## AFG1L, AFG1-like ATPase in Homo sapiens

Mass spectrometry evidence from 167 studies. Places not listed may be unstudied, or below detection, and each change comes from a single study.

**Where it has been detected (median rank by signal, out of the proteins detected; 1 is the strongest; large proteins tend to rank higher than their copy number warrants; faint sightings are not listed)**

* pancreatic cancer cells	no. 740 of 4000 (1 study)
* WM239A cells	no. 2100 of 7200 (1 study)
* white matter	no. 2100 of 6900 (1 study)
* heart left ventricle	no. 1900 of 5500 (3 studies, 1800 to 2100)
* left ventricle	no. 2100 of 6200 (3 studies, 2000 to 2400)
* occipital artery	no. 1800 of 4200 (1 study)
* myocardium	no. 2200 of 6000 (1 study)
* KM12L4a cells	no. 2200 of 5600 (1 study)
* temporal artery	no. 1900 of 4200 (1 study)
* left ventricle myocardium	no. 1600 of 2700 (2 studies)
* right atrium	no. 2200 of 5200 (2 studies, 2000 to 2400)
* gastric cancer cell lines	no. 2600 of 7500 (1 study)
* left atrium	no. 2300 of 5300 (1 study)
* perirhinal cortex	no. 2200 of 4900 (1 study)
* 2-cell embryo	no. 2600 of 6100 (1 study)
* colon goblet cells	no. 2800 of 6800 (1 study)
* skeletal muscle	no. 2400 of 5100 (1 study)
* interventricular septum	no. 2600 of 5400 (1 study)
* NCI-H660 cells	no. 3600 of 9500 (1 study)
* hippocampus	no. 2700 of 5300 (1 study)
* prefrontal cortex	no. 3400 of 8500 (1 study)
* transplanted colon organoids	no. 3000 of 6700 (1 study)
* CA1 region of hippocampus	no. 2700 of 5300 (1 study)
* heart	no. 2400 of 4200 (1 study)
* THP-1 macrophages (Homo sapiens with Vaccinia virus)	no. 3200 of 7200 (1 study)
* HAP1 cells	no. 3000 of 6300 (3 studies, 1000 to 3700)
* kidney tubulointerstitium	no. 3100 of 6800 (1 study)
* proximal tubular epithelial cells	no. 3100 of 6400 (1 study)
* monocyte-derived macrophages	no. 3100 of 6300 (2 studies, 2800 to 3400)
* sperm	no. 2800 of 5000 (3 studies, 2200 to 3500)
* HEL cells	no. 3000 of 5500 (1 study)
* mammary epithelial and breast cancer cell lines	no. 2600 of 4300 (1 study)
* KM12 cells	no. 3000 of 5500 (2 studies, 2100 to 3900)
* mesenchymal stem cells	no. 3400 of 6800 (1 study)
* GP2d cells	no. 3400 of 6700 (1 study)
* germinal vesicle oocytes	no. 3200 of 6000 (1 study)
* KM12C cells	no. 3500 of 6800 (1 study)
* H1299 cells	no. 3700 of 7500 (2 studies, 3200 to 4200)
* kidney tubules	no. 3000 of 5000 (1 study)
* SK-N-SH cells (Homo sapiens with Severe acute respiratory syndrome coronavirus 2)	no. 3000 of 4600 (1 study)
* temporal cortex	no. 3100 of 4800 (2 studies, 2700 to 3400)
* MDA-MB-231 cells	no. 3900 of 7700 (3 studies, 3700 to 5000)
* SUM159PT cells	no. 3800 of 7200 (1 study)
* KM12SM cells	no. 3700 of 6700 (1 study)
* Panc 10.05 cells	no. 3300 of 5500 (1 study)
* K562 cells	no. 3800 of 7100 (6 studies, 2700 to 4900)
* jejunal enterocytes	no. 3600 of 6200 (1 study)
* kidney cortex	no. 3600 of 6200 (1 study)
* AML cells	no. 3600 of 6000 (1 study)
* THP-1 macrophages	no. 3500 of 5600 (3 studies, 2600 to 3600)
* HEK293T cells	no. 4200 of 7800 (7 studies, 2300 to 6600)
* U937 cells	no. 4100 of 7300 (1 study)
* luminal progenitor cells	no. 3700 of 5800 (1 study)
* MEG-01 cells	no. 4200 of 7400 (1 study)
* liver	no. 3600 of 5400 (3 studies, 2800 to 4900)
* RCC4 cells	no. 4000 of 6300 (1 study)
* hepatocytes	no. 3600 of 5200 (1 study)
* jejunal mucosa	no. 4000 of 6400 (1 study)
* kidney	no. 4000 of 6400 (1 study)
* BT-20 cells	no. 4600 of 8100 (1 study)
* embryonic stem cells	no. 4500 of 8000 (2 studies, 4000 to 5000)
* THP-1 cells	no. 4000 of 6100 (5 studies, 3700 to 4900)
* OV231 cells	no. 4300 of 7200 (1 study)
* A549 cells	no. 4500 of 7800 (2 studies, 4500 to 4600)
* PC-3 cells	no. 4700 of 8300 (2 studies, 3700 to 5700)
* OVCAR-3 cells	no. 4400 of 7300 (1 study)
* A375 cells	no. 4900 of 9000 (1 study)
* SW620 cells	no. 4300 of 6800 (1 study)
* Hs 578T cells	no. 4000 of 5800 (1 study)
* SKM-1 cells	no. 4100 of 6000 (1 study)
* SET-2 cells	no. 4100 of 5900 (1 study)
* HFFF-TERT fibroblasts	no. 4400 of 6900 (2 studies, 3900 to 4900)
* HCT116 cells	no. 5000 of 9000 (1 study)
* OCI-AML2 cells	no. 4200 of 6100 (1 study)
* bone marrow plasma cells	no. 4200 of 5900 (1 study)
* SW480 cells	no. 4500 of 6900 (1 study)
* embryoid bodies	no. 5300 of 9500 (1 study)
* LNCaP cells	no. 5100 of 8800 (1 study)
* iPSC-derived cardiomyocytes	no. 5800 of 11000 (1 study)
* MelJuSo cells	no. 4500 of 6700 (1 study)
* pancreatic islets	no. 4600 of 6900 (1 study)
* breast	no. 4800 of 7300 (1 study)
* colon organoids	no. 4800 of 7500 (1 study)
* valve interstitial cells	no. 4900 of 7600 (1 study)
* jejunal enteroids	no. 4600 of 6700 (1 study)
* BE(2)-C cells	no. 4900 of 7400 (1 study)
* HepG2 cells	no. 5200 of 8200 (5 studies, 3300 to 6300)
* MFM223 and MDA-MB-231 cells	no. 4800 of 6900 (1 study)
* MIA PaCa-2 cells	no. 5000 of 7800 (2 studies, 4200 to 5900)
* microglia	no. 4900 of 7200 (1 study)
* OCI-Ly1 cells	no. 5100 of 7900 (1 study)
* LS180 cells	no. 6000 of 11000 (1 study)
* urothelial cells	no. 5000 of 7500 (1 study)
* N/TERT-1 keratinocytes	no. 4800 of 6900 (1 study)
* synovial membrane	no. 4800 of 7000 (1 study)
* HFFF-TERT fibroblasts (Homo sapiens with Human betaherpesvirus 5)	no. 5100 of 7800 (1 study)
* HFFF-TERT fibroblasts (Homo sapiens with human cytomegalovirus)	no. 5000 of 7300 (1 study)
* MOLM-13 cells	no. 5100 of 7600 (2 studies, 4000 to 6300)
* MV4-11 cells	no. 5400 of 8400 (2 studies, 4500 to 6300)
* SH-SY5Y cells	no. 5700 of 9000 (4 studies, 1900 to 6500)
* NCI-H929 cells	no. 5500 of 8500 (1 study)
* urothelial cells (Homo sapiens with BK polyomavirus)	no. 5200 of 7500 (1 study)
* foreskin fibroblasts	no. 5800 of 9000 (1 study)
* HEK293 cells	no. 5500 of 8200 (8 studies, middle half 4500 to 5800)
* induced pluripotent stem cells	no. 5500 of 8000 (3 studies, 5000 to 5500)
* medulloblastoma	no. 5600 of 8200 (1 study)
* PANC-1 cells	no. 5600 of 8200 (2 studies, 5500 to 5800)
* kidney tubular epithelial cells	no. 6000 of 9200 (1 study)
* medulloblastoma tumor	no. 5700 of 8300 (1 study)
* iPSC-derived macrophages	no. 6200 of 9100 (1 study)
* SK-MEL-28 cells	no. 6800 of 11000 (1 study)
* colorectal tumor	no. 6700 of 10000 (1 study)
* MDA-MB-468 cells	no. 7000 of 11000 (1 study)

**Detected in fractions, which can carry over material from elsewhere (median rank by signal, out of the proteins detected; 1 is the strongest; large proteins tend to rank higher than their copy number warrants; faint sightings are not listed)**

* angular gyrus, sarkosyl-insoluble fraction	no. 1900 of 7500 (1 study)

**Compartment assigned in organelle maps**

* mitochondrion	NCI-H1975 cells, NCI-H2009 cells, NCI-H727 cells, liver, HEK293 cells, SGBS adipocytes
* plasma membrane (UniProt gives mitochondrion)	MRC-5 cells, fibroblasts

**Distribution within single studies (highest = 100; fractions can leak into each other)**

* HCC1419 cells 100, MDA-MB-157 cells 71, T47D cells 70, BT-20 cells 66, down to HCC38 cells 43
* MDA-MB-231 cells 100, MDA-MB-468 cells 64, HCC1937 cells 60, BT-549 cells 54, down to SUM185PE cells 43
* embryonic stem cells 100, embryoid bodies 87, foreskin fibroblasts 52
* ALL-PO cells 100, REH cells 70, MHH-CALL-4 cells 61, COG-LL-355h cells 60, down to MHH-CALL-3 cells 26

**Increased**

* human HCC827 lung adenocarcinoma cells | gefitinib-resistant HCC827/GR vs parental HCC827 | 1.8x (n=3)
* mitochondria isolated from human HEK293 cells | YME1L siRNA vs control siRNA, in wild type | 1.6x (n=3)
* human HT29 colorectal cancer cells | PHD2 and GSTP1 double knockout vs control | 1.6x (n=3)
* NP-40-soluble fraction of human IMR90 lung fibroblasts | replicative senescent vs proliferative | 1.5x (n=4)
* human IMR90 lung fibroblasts | replicative senescence vs proliferative cells | quantified only in Senescent (n=4)
* human iPSC-derived cells carrying doxycycline-inducible NGN2, cultured feeder-free | day 7 of neuronal induction vs undifferentiated iPSCs | 2.2x (n=3)
* human iPSC-derived cells carrying doxycycline-inducible NGN2, cultured feeder-free | day 14 of neuronal induction vs undifferentiated iPSCs | 2.7x (n=3)
* human induced pluripotent stem cells differentiated into keratinocytes in culture | day 17 of differentiation vs day 0 | 1.7x (n=5)
* human Ff-I01 iPSCs differentiated into hepatocyte-like cells in 2D culture | day 7 of differentiation vs day 0 iPSCs | 1.5x (n=3)
* human Ff-I01 iPSCs differentiated into hepatocyte-like cells in 2D culture | day 13 of differentiation vs day 0 iPSCs | 2x (n=3)
* human Ff-I01 iPSCs differentiated into hepatocyte-like cells in 2D culture | day 17 of differentiation vs day 0 iPSCs | 5.2x (n=2)
* human Ff-I01 iPSCs differentiated into hepatocyte-like cells in 2D culture | day 21 of differentiation vs day 0 iPSCs | 4.1x (n=3)
* human MCF7 breast cancer cells | co-culture with MDA-MB-231 cells (24 h, Transwell) vs culture alone | 1.3x (n=3)
* human MDA-MB-231 breast cancer cells | palbociclib (7 days) vs DMSO, in serum-containing medium | 1.4x (n=2)
* human MDA-MB-231 breast cancer cells | palbociclib (7 days) vs DMSO, serum-free medium for the last 24 h | 1.3x (n=3)
* human MIA PaCa-2 pancreatic cancer cells | hydroxychloroquine vs water control | quantified only in HCQ (n=3)
* human PANC-1 pancreatic cancer cells | PRLX-93936 (500 nM, 10 h) vs DMSO | 1.7x (n=3)
* human PC-3 prostate cancer cells | β-boswellic acid (50 µM, 48 h) vs untreated | 1.5x (n=3)
* human ReNcell neural stem cells differentiated into neurons | day 8 vs day 0 of neuronal induction, 2D culture | 1.6x (n=2)
* human ReNcell neural stem cells differentiated into neurons | day 18 vs day 0 of neuronal induction, 2D culture | 1.6x (n=2)
* human ReNcell neural stem cells differentiated into neurons | day 3 vs day 0 of neuronal induction, 3D culture | 1.5x (n=2)
* human ReNcell neural stem cells differentiated into neurons | day 8 vs day 0 of neuronal induction, 3D culture | 1.7x (n=2)
* human ReNcell neural stem cells differentiated into neurons | day 18 vs day 0 of neuronal induction, 3D culture | 1.7x (n=2)
* human SH-SY5Y neuroblastoma cells | differentiation for 10 days vs undifferentiated, wild type | 1.6x (n=3)
* vastus lateralis skeletal muscle of adult men | long-term endurance training vs untrained, in men | 1.4x (n=9)
* PMA-differentiated human THP-1 macrophages | MVA infection (12 h) vs mock-infected (12 h) | 1.4x (n=2)
* PMA-differentiated human THP-1 macrophages | MVA infection with cytosine arabinoside (12 h) vs mock-infected (12 h) | 1.4x (n=2)
* PMA-differentiated human THP-1 macrophages vs human THP-1 cells | PMA-differentiated M0 macrophages vs undifferentiated THP-1 monocytes | 2.1x (n=3)

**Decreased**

* primary human brain astrocytes cultured from healthy cortical tissue | SARS-CoV-2 infection vs mock | 1.9x (n=3)
* primary human brain astrocytes cultured from healthy cortical tissue | HIV-1 and SARS-CoV-2 co-infection vs mock | 2.5x (n=3)
* primary B cells isolated from human peripheral blood and cultured | EBV infection (2 days) vs uninfected | 1.4x (n=3)
* primary B cells isolated from human peripheral blood and cultured | EBV infection (4 days) vs uninfected | 1.8x (n=3)
* primary B cells isolated from human peripheral blood and cultured | EBV infection (7 days) vs uninfected | 2x (n=3)
* primary B cells isolated from human peripheral blood and cultured | EBV infection (14 days) vs uninfected | 2.4x (n=3)
* embryoid bodies differentiated from human H9 embryonic stem cells vs human H9 embryonic stem cells | embryoid body differentiation vs undifferentiated stem cells | 1.3x (n=3)
* FACS-sorted erythroid cells from in vitro differentiation of human CD34+ hematopoietic stem and progenitor cells | orthochromatic stage vs polychromatophilic stage | 1.8x (n=4)
* human HCT-116 colon cancer cells | CB039 (24 h) vs DMSO | 1.5x (n=4)
* human HEK293 cells | FLAG-UPF3A overexpression vs wild type | quantified only in wild type (n=4)
* human HEK293 cells | SDHA knockout vs control | 2.2x (n=3)
* human HT-1080 fibrosarcoma cells | elesclomol with CuCl2 vs vehicle (DMSO) | 1.7x (n=3)
* human MOLM-14 acute myeloid leukemia cells | crenolanib plus HPI-1 combination vs DMSO control | 1.4x (n=3)
* human pancreatic ductal adenocarcinoma cells | sotorasib (5 days) vs DMSO | 2.1x (n=3)
* human pancreatic ductal adenocarcinoma cells | JWJ-01-306 (5 days) vs DMSO | 5.2x (n=3)
* tissue-engineered human veins | reconditioning with whole blood vs decellularized | 1.7x (n=15)

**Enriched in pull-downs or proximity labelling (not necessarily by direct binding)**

* anti-His pull-downs from human HEK293T Flp-In T-REx cells after DSP cross-linking and digitonin lysis | AFG3L2-His pull-down vs cells without His-tagged bait | 4.2x (n=4)
* anti-His pull-downs from human HEK293T Flp-In T-REx cells after DSP cross-linking and digitonin lysis | AFG3L2 E408Q-His pull-down vs cells without His-tagged bait | 3.4x (n=4)

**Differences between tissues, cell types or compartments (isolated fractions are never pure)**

* Homo sapiens CD4+ T cells | membrane/organelle fraction vs cytosol, resting cells | 3.7x higher (n=3)
* laser-microdissected epithelial cells from human fallopian tube lesions and high-grade serous carcinoma | FOXJ1-positive vs FOXJ1-negative epithelium | 1.7x higher (n=25)
* Homo sapiens | foreskin fibroblasts vs HS980 embryonic stem cells | 1.8x lower (n=3)
* extracellular vesicles from human MDA-MB-231 breast cancer cells | MoVes vs small EVs | 8.3x higher (n=3)